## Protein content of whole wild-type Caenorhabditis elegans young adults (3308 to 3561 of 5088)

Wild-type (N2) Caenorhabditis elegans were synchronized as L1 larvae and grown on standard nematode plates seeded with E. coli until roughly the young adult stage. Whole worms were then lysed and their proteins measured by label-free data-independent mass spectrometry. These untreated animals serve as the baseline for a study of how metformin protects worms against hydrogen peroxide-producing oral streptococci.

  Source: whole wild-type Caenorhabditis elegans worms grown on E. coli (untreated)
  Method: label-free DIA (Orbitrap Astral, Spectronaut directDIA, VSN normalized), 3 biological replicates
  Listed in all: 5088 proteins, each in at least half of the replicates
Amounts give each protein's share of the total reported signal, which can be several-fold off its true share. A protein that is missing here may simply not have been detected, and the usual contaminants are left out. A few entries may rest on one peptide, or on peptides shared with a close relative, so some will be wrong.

| gene | name | share (ppm) | seen in |
| --- | --- | --- | --- |
| pigs-1 | GPI transamidase component PIG-S | 22 | 3/3 |
| CELE_D1086.3 | DUF19 domain-containing protein | 22 | 3/3 |
| CELE_F19F10.3 | DUF4440 domain-containing protein | 22 | 3/3 |
| mtpn-1 | ANK_REP_REGION domain-containing protein | 22 | 3/3 |
| flad-1 | Probable FAD synthase | 22 | 3/3 |
| zmp-3 | Matrix metalloproteinase-C | 22 | 3/3 |
| C10G11.6 | Verprolin-like | 22 | 3/3 |
| CELE_F42A6.6 | Hikeshi-like domain-containing protein | 22 | 3/3 |
| rtcb-1 | RNA-splicing ligase RtcB homolog | 22 | 3/3 |
| sao-1 | Suppressor of aph-1 | 22 | 3/3 |
| dod-24 | CUB-like domain-containing protein | 21 | 3/3 |
| exos-4.1 | Putative exosome complex component RRP41 | 21 | 3/3 |
| tag-250 | Putative protein tag-250 | 21 | 3/3 |
| fut-3 | Alpha-(1,3)-fucosyltransferase fut-3 | 21 | 3/3 |
| usip-1 | U6 snRNA-specific terminal uridylyltransferase | 21 | 3/3 |
| vars-1 | valine--tRNA ligase | 21 | 3/3 |
| C26F1.3 | Uncharacterized protein C26F1.3 | 21 | 3/3 |
| acl-1 | Putative 1-acyl-sn-glycerol-3-phosphate acyltransferase acl-1 | 21 | 3/3 |
| CELE_T04G9.4 | L-aminoadipate-semialdehyde dehydrogenase-phosphopantetheinyl transferase | 21 | 3/3 |
| cdr-1 | CaDmium Responsive | 21 | 3/3 |
| calu-2 | EF-hand domain-containing protein | 21 | 3/3 |
| nmrk-1 | Molybdopterin synthase catalytic subunit | 21 | 3/3 |
| CELE_Y51H7C.7 | Nuclear nucleic acid-binding protein C1D | 21 | 3/3 |
| CELE_F40F11.3 | Trigger_C domain-containing protein | 21 | 3/3 |
| gos-28 | Golgi SNAP receptor complex member 1 | 21 | 3/3 |
| hsp-12.3 | SHSP domain-containing protein | 21 | 3/3 |
| clec-41 | Cubilin | 21 | 3/3 |
| elpc-1 | Elongator complex protein 1 | 21 | 3/3 |
| fusm-2 | Mitochondrial elongation factor G2 | 21 | 3/3 |
| ech-1.1 | Enoyl-CoA hydratase | 21 | 3/3 |
| CELE_F28C6.8 | TYR_PHOSPHATASE_2 domain-containing protein | 21 | 3/3 |
| cht-1 | Probable endochitinase | 21 | 3/3 |
| rab-10 | Ras-related protein Rab-10 | 21 | 3/3 |
| ssp-35 | MSP domain-containing protein | 21 | 3/3 |
| grld-1 | RRM domain-containing protein | 21 | 3/3 |
| CELE_F25D1.5 | DeHydrogenases, Short chain | 21 | 3/3 |
| frm-5.1 | FERM domain (Protein4.1-ezrin-radixin-moesin) family | 21 | 3/3 |
| rad-51 | DNA repair protein RAD51 homolog | 21 | 3/3 |
| CELE_F54E2.1 | CUB_2 domain-containing protein | 21 | 3/3 |
| CELE_D2030.3 | Fanconi anemia group I protein | 21 | 3/3 |
| CELE_Y54G11A.17 | L51_S25_CI-B8 domain-containing protein | 21 | 3/3 |
| ckb-4 | Choline/ethanolamine kinase | 21 | 3/3 |
| tag-131 | Neuferricin homolog | 21 | 3/3 |
| CELE_Y57A10A.27 | Armadillo repeat-containing protein 4 | 21 | 3/3 |
| cyc-2.2 | Probable cytochrome c 2.2 | 21 | 3/3 |
| add-1 | Adducin-related protein 1 | 21 | 3/3 |
| mrp-5 | Multidrug resistance-associated protein 5 | 21 | 3/3 |
| bpnt-1 | 3'(2'),5'-bisphosphate nucleotidase 1 | 21 | 3/3 |
| gck-3 | Germinal center kinase 3 | 21 | 3/3 |
| atgp-1 | alpha-glucosidase | 21 | 3/3 |
| C26C6.9 | GOLD domain-containing protein | 21 | 3/3 |
| CELE_K08B12.1 | Fungal lipase-like domain-containing protein | 21 | 2/3 |
| vps-36 | Vacuolar protein-sorting-associated protein 36 | 21 | 3/3 |
| rpc-25 | DNA-directed RNA polymerase III subunit RPC8 | 21 | 3/3 |
| zfp-1 | Zinc finger protein zfp-1 | 21 | 3/3 |
| rba-1 | Probable histone-binding protein rba-1 | 21 | 3/3 |
| lron-8 | LRRCT domain-containing protein | 21 | 3/3 |
| atx-3 | Ataxin-3 homolog | 21 | 3/3 |
| glb-1 | Globin-like protein | 21 | 3/3 |
| mlt-8 | Uncharacterized protein | 21 | 3/3 |
| CELE_F08F8.7 | Ribulose-phosphate 3-epimerase | 21 | 3/3 |
| cpb-3 | Cytoplasmic polyadenylation element-binding protein 3 | 21 | 3/3 |
| elo-2 | Long chain fatty acid elongase 2 | 21 | 3/3 |
| CELE_Y62H9A.4 | DUF4362 domain-containing protein | 21 | 3/3 |
| oef-1 | C2H2-type domain-containing protein | 21 | 3/3 |
| CELE_W06B4.1 | Lipase_3 domain-containing protein | 21 | 3/3 |
| acox-1.5 | Probable acyl-coenzyme A oxidase acox-1.5 | 21 | 3/3 |
| tag-296 | Glycolipid transfer protein domain-containing protein | 21 | 3/3 |
| cap-2 | F-actin-capping protein subunit beta | 21 | 3/3 |
| nol-10 | NUC153 domain-containing protein | 21 | 3/3 |
| gstk-2 | Glutathione s-transferase kappa 2 | 21 | 3/3 |
| CELE_F55B11.3 | DUF19 domain-containing protein | 21 | 3/3 |
| CELE_H06H21.11 | Uncharacterized protein | 21 | 3/3 |
| CELE_Y71H2AM.3 | E3 ubiquitin-protein ligase E3D | 21 | 3/3 |
| prmt-7 | Protein arginine N-methyltransferase 7 | 21 | 3/3 |
| pqn-70 | Prion-like-(Q/N-rich)-domain-bearing protein | 21 | 3/3 |
| tag-340 | START domain-containing protein | 21 | 3/3 |
| natb-1 | N-alpha-acetyltransferase 20 | 21 | 3/3 |
| eif-2bepsilon | Translation initiation factor eIF2B subunit epsilon | 21 | 3/3 |
| ugt-57 | Glucuronosyltransferase | 21 | 3/3 |
| CELE_Y52B11A.3 | cytochrome-b5 reductase | 21 | 3/3 |
| CELE_K04G7.1 | Integrase zinc-binding domain-containing protein | 21 | 3/3 |
| vps-25 | Vacuolar protein-sorting-associated protein 25 | 21 | 3/3 |
| ugt-46 | Putative UDP-glucuronosyltransferase ugt-46 | 21 | 3/3 |
| mtm-3 | Phosphatidylinositol-3,5-bisphosphate 3-phosphatase MTMR3 | 21 | 3/3 |
| K02C4.3 | Probable ubiquitin carboxyl-terminal hydrolase K02C4.3 | 21 | 3/3 |
| tes-1 | TEStin (Human testis-derived transcript) homolog | 21 | 3/3 |
| CELE_Y53C10A.6 | Uncharacterized protein | 21 | 3/3 |
| tag-196 | Cathepsin F | 21 | 3/3 |
| CELE_F45G2.7 | COMM domain-containing protein | 21 | 3/3 |
| timp-1 | NTR domain-containing protein | 21 | 3/3 |
| C50F4.1 | CHK kinase-like domain-containing protein | 21 | 3/3 |
| CELE_Y41E3.7 | Golgi resident protein GCP60 | 21 | 3/3 |
| nhl-1 | RING finger protein nhl-1 | 21 | 3/3 |
| asns-2 | Asparagine synthetase [glutamine-hydrolyzing] | 21 | 3/3 |
| rbm-7 | RRM domain-containing protein | 21 | 3/3 |
| Y75B8A.31 | FAM172 family protein homolog Y75B8A.31 | 21 | 2/3 |
| spch-2 | SPerm CHromatin enriched | 21 | 3/3 |
| mdt-17 | Mediator of RNA polymerase II transcription subunit 17 | 21 | 3/3 |
| gln-2 | Probable glutamine synthetase | 21 | 3/3 |
| pch-2 | Putative pachytene checkpoint protein 2 | 21 | 3/3 |
| mog-1 | Probable pre-mRNA-splicing factor ATP-dependent RNA helicase mog-1 | 21 | 3/3 |
| moc-3 | Adenylyltransferase and sulfurtransferase MOCS3 | 21 | 3/3 |
| C33G3.4 | Probable beta-mannosidase | 21 | 3/3 |
| chtb-1 | Chitin binding domain (ChtBD2) containing chtb-1 | 21 | 3/3 |
| CELE_VM106R.1 | BTB domain-containing protein | 21 | 2/3 |
| CELE_F57H12.6 | DUF148 domain-containing protein | 21 | 3/3 |
| gld-2 | Poly(A) RNA polymerase gld-2 | 21 | 3/3 |
| CELE_R09F10.1 | Papain family cysteine protease | 20 | 3/3 |
| dhp-1 | Dihydropyrimidinase 1 | 20 | 3/3 |
| CELE_T12D8.9 | Protein PFC0760c-like | 20 | 3/3 |
| CELE_F40F8.11 | NADAR domain-containing protein | 20 | 3/3 |
| CELE_H35B03.1 | START domain-containing protein | 20 | 3/3 |
| srp-6 | Serine or cysteine protease inhibitor | 20 | 3/3 |
| let-526 | ARID domain-containing protein | 20 | 3/3 |
| C18F10.7 | ANK_REP_REGION domain-containing protein | 20 | 3/3 |
| ekl-4 | SANT_DAMP1_like domain-containing protein | 20 | 3/3 |
| rbc-1 | RAVE complex protein Rav1 C-terminal domain-containing protein | 20 | 3/3 |
| smg-3 | MIF4G domain-containing protein | 20 | 3/3 |
| dnj-19 | DNaJ domain (Prokaryotic heat shock protein) | 20 | 3/3 |
| cyk-4 | Rac GTPase-activating protein 1 | 20 | 3/3 |
| CELE_F25E2.3 | Acyl-CoA thioesterase II | 20 | 3/3 |
| tgs-1 | Trimethylguanosine synthase | 20 | 3/3 |
| asd-2 | RNA-binding protein asd-2 | 20 | 3/3 |
| CELE_T24G10.2 | DM2 domain-containing protein | 20 | 3/3 |
| C53A5.17 | tRNA (guanine(37)-N(1))-methyltransferase | 20 | 3/3 |
| B0024.11 | Putative pseudouridine synthase B0024.11 | 20 | 3/3 |
| anmt-3 | Nicotinamide N-methyltransferase-like | 20 | 3/3 |
| CELE_R193.2 | VWFA domain-containing protein | 20 | 3/3 |
| scyl-1 | Protein kinase domain-containing protein | 20 | 3/3 |
| kle-2 | Condensin-2 complex subunit kle-2 | 20 | 3/3 |
| coq-4 | Ubiquinone biosynthesis protein coq-4, mitochondrial | 20 | 3/3 |
| CELE_ZK484.7 | Protein-tyrosine phosphatase | 20 | 3/3 |
| melo-1 | RRM domain-containing protein | 20 | 3/3 |
| cest-35.1 | Carboxylic ester hydrolase | 20 | 3/3 |
| nobh-1 | RNA-binding protein NOB1 | 20 | 3/3 |
| dro-1 | Protein Dr1 | 20 | 3/3 |
| F08G2.4 | Uncharacterized protein F08G2.4 | 20 | 3/3 |
| serr-1 | L-serine ammonia-lyase | 20 | 3/3 |
| vps-22 | Vacuolar-sorting protein SNF8 | 20 | 3/3 |
| T09B9.4 | Uncharacterized protein T09B9.4 | 20 | 3/3 |
| D2005.3 | Uncharacterized protein D2005.3 | 20 | 3/3 |
| prp-38 | Pre-mRNA-splicing factor 38 | 20 | 3/3 |
| rsa-2 | Regulator of spindle assembly protein 2 | 20 | 3/3 |
| ctg-1 | Protein ctg-1 | 20 | 3/3 |
| CELE_Y71H2AM.6 | DNA/pantothenate metabolism flavoprotein C-terminal domain-containing protein | 20 | 3/3 |
| C10B5.3 | Uncharacterized protein | 20 | 3/3 |
| B0261.8 | Uncharacterized protein | 20 | 3/3 |
| gob-1 | Trehalose-phosphatase | 20 | 3/3 |
| CELE_F55H12.4 | DB domain-containing protein | 20 | 3/3 |
| cst-1 | Serine/threonine-protein kinase cst-1 | 20 | 3/3 |
| CELE_T04F3.1 | 1-aminocyclopropane-1-carboxylate synthase | 20 | 3/3 |
| CELE_M28.10 | Flo11 domain-containing protein | 20 | 3/3 |
| chp-1 | Cysteine and histidine-rich domain-containing protein 1 | 20 | 3/3 |
| pola-1 | DNA polymerase | 20 | 3/3 |
| CELE_F58F9.3 | Restriction endonuclease | 20 | 3/3 |
| mtrf-1L | Probable peptide chain release factor 1, mitochondrial | 20 | 3/3 |
| mec-5 | MEC-5 | 20 | 3/3 |
| grsp-2 | Glycine-rich cell wall structural protein 1.8-like | 20 | 3/3 |
| F25B5.6 | Putative folylpolyglutamate synthase | 20 | 3/3 |
| exc-4 | Chloride intracellular channel exc-4 | 20 | 3/3 |
| rfc-1 | Replication factor C subunit 1 | 20 | 3/3 |
| C45B2.6 | phospholipase A2 | 20 | 3/3 |
| gex-2 | Cytoplasmic FMR1-interacting protein homolog | 20 | 3/3 |
| CELE_Y37E11AL.3 | Retrotransposon gag protein | 20 | 3/3 |
| CELE_F21D5.6 | Ribonuclease H2 subunit B wHTH domain-containing protein | 20 | 3/3 |
| pmr-1 | Calcium-transporting ATPase | 20 | 3/3 |
| mtx-1 | Metaxin-1 homolog | 20 | 3/3 |
| CELE_R11H6.5 | DZF domain-containing protein | 20 | 3/3 |
| CELE_T05F1.2 | F-box associated domain-containing protein | 20 | 3/3 |
| cept-2 | Choline/EthanolaminePhosphoTransferase | 20 | 3/3 |
| rsr-1 | PWI domain-containing protein | 20 | 3/3 |
| CELE_R13A5.10 | CMP/dCMP-type deaminase domain-containing protein | 20 | 3/3 |
| C25A1.1 | FAM192A/Fyv6 N-terminal domain-containing protein | 20 | 3/3 |
| CELE_M01B12.4 | Ensconsin | 20 | 3/3 |
| CELE_T04A11.1 | Phenazine biosynthesis-like domain-containing protein | 20 | 3/3 |
| lip-1 | Dual specificity protein phosphatase lip-1 | 20 | 3/3 |
| pcm-1 | Protein-L-isoaspartate O-methyltransferase | 20 | 3/3 |
| CELE_F08D12.7 | DUF19 domain-containing protein | 20 | 3/3 |
| CELE_Y71F9AR.4 | BON domain-containing protein | 20 | 3/3 |
| CELE_F53H4.2 | DUF19 domain-containing protein | 20 | 3/3 |
| CELE_R11H6.4 | Shugoshin_C domain-containing protein | 20 | 3/3 |
| CELE_M01G5.1 | Casc1_N domain-containing protein | 20 | 3/3 |
| CELE_F56B3.4 | RNA polymerase II-associated protein 1 N-terminal domain-containing protein | 20 | 3/3 |
| CELE_W04C9.2 | MICOS complex subunit MIC13 | 20 | 3/3 |
| lact-9 | Beta-lactamase-related domain-containing protein | 20 | 3/3 |
| pmk-1 | Mitogen-activated protein kinase pmk-1 | 20 | 3/3 |
| apa-2 | AP-2 complex subunit alpha | 20 | 3/3 |
| gana-1 | Alpha-galactosidase | 20 | 3/3 |
| pir-2 | Probable tyrosine-protein phosphatase pir-2 | 20 | 3/3 |
| mutd-1 | Biogenesis of lysosome-related organelles complex 1 subunit 5 | 20 | 3/3 |
| mct-2 | Major facilitator superfamily (MFS) profile domain-containing protein | 20 | 3/3 |
| C49A1.10 | MARVEL domain-containing protein | 20 | 3/3 |
| sec-22 | Vesicle-trafficking protein SEC22b | 20 | 3/3 |
| F54F2.9 | Uncharacterized protein F54F2.9 | 20 | 3/3 |
| tag-290 | BPTI/Kunitz inhibitor domain-containing protein | 20 | 2/3 |
| exos-3 | Ribosomal RNA-processing protein 40 | 20 | 3/3 |
| CELE_K03B8.6 | Uncharacterized protein | 20 | 3/3 |
| CELE_Y38A10A.7 | N-alpha-acetyltransferase 40 | 20 | 3/3 |
| CELE_F53G12.8 | Uncharacterized protein | 20 | 3/3 |
| ras-2 | GTP binding protein | 20 | 3/3 |
| lsy-13 | ING family member lsy-13 | 20 | 3/3 |
| atgp-2 | Glycosyl hydrolase family 13 catalytic domain-containing protein | 20 | 3/3 |
| alh-11 | 4-trimethylaminobutyraldehyde dehydrogenase | 20 | 3/3 |
| pkc-3 | Protein kinase C-like 3 | 20 | 3/3 |
| CELE_W09G3.7 | Williams-Beuren syndrome chromosomal region 16 protein | 20 | 3/3 |
| CELE_W02D3.12 | Succinate dehydrogenase assembly factor 4, mitochondrial | 20 | 3/3 |
| dph-2 | 2-(3-amino-3-carboxypropyl)histidine synthase subunit 2 | 20 | 3/3 |
| obr-4 | Oxysterol-binding protein | 20 | 3/3 |
| fdps-1 | Farnesyl pyrophosphate synthase | 20 | 3/3 |
| CELE_T22H9.1 | rRNA biogenesis protein RRP36 | 20 | 3/3 |
| pno-1 | RNA-binding protein pno-1 | 20 | 3/3 |
| dhc-3 | Dynein Heavy Chain | 20 | 3/3 |
| R166.3 | Uncharacterized protein R166.3 | 20 | 3/3 |
| ugt-45 | Glucuronosyltransferase | 20 | 3/3 |
| meg-1 | Protein meg-1 | 19 | 3/3 |
| tbc-2 | PH domain-containing protein | 19 | 3/3 |
| C05D2.8 | DUF3598 domain-containing protein | 19 | 3/3 |
| CELE_T20B5.2 | Uncharacterized protein | 19 | 3/3 |
| CELE_Y73B3B.1 | Calponin-homology (CH) domain-containing protein | 19 | 3/3 |
| CELE_ZK973.11 | Thioredoxin domain-containing protein | 19 | 3/3 |
| klp-12 | Kinesin-like protein klp-12 | 19 | 3/3 |
| Y54E10A.11 | E3 ubiquitin-protein ligase listerin | 19 | 3/3 |
| chpf-1 | EF-hand domain-containing protein | 19 | 3/3 |
| pix-1 | SH3 domain-containing protein | 19 | 3/3 |
| klp-19 | Kinesin-like protein klp-19 | 19 | 3/3 |
| rmd-3 | Regulator of microtubule dynamics protein 1 | 19 | 3/3 |
| pgp-5 | p-GlycoProtein related | 19 | 3/3 |
| fbxc-52 | F-box C protein | 19 | 3/3 |
| ife-4 | Eukaryotic translation initiation factor 4E-4 | 19 | 3/3 |
| cyh-1 | Cyclin-H | 19 | 3/3 |
| CELE_F33H2.6 | Regulator of microtubule dynamics protein 1 | 19 | 3/3 |
| ptrn-1 | Patronin (microtubule-binding protein) homolog | 19 | 3/3 |
| hda-5 | Histone deacetylase domain-containing protein | 19 | 3/3 |
| mxt-1 | Eukaryotic translation initiation factor 4E-binding protein Mextli homolog | 19 | 3/3 |
| CELE_F32A5.8 | DeHydrogenases, Short chain | 19 | 3/3 |
| C16A11.2 | Coiled-coil domain-containing protein 93 | 19 | 3/3 |
| rabx-5 | Rab5 GDP/GTP exchange factor | 19 | 3/3 |
| xbx-6 | Protein lifeguard 1-like | 19 | 3/3 |
| dpy-30 | Dosage compensation protein dpy-30 | 19 | 3/3 |
| tps-2 | Alpha,alpha-trehalose-phosphate synthase [UDP-forming] 2 | 19 | 3/3 |
| nse-1 | Phorbol-ester/DAG-type domain-containing protein | 19 | 3/3 |
| C13B4.1 | DOMON domain-containing protein | 19 | 3/3 |
| clh-6 | Chloride channel protein | 19 | 3/3 |
| C46C2.2 | Major facilitator superfamily (MFS) profile domain-containing protein | 19 | 3/3 |
| F14E5.2 | Golgi apparatus protein 1 homolog | 19 | 3/3 |
| gly-7 | Probable N-acetylgalactosaminyltransferase 7 | 19 | 3/3 |
| F44G4.1 | Brix domain-containing protein F44G4.1 | 19 | 3/3 |
| CELE_F08F8.9 | Uncharacterized protein | 19 | 3/3 |
| erh-2 | Enhancer of rudimentary homolog 2 | 19 | 3/3 |
| sqst-1 | ZZ-type domain-containing protein | 19 | 3/3 |
| nsy-4 | Clc-like protein | 19 | 3/3 |
| clec-84 | C-type lectin domain-containing protein | 19 | 3/3 |
| CELE_Y92H12A.5 | tRNA (32-2'-O)-methyltransferase regulator THADA | 19 | 3/3 |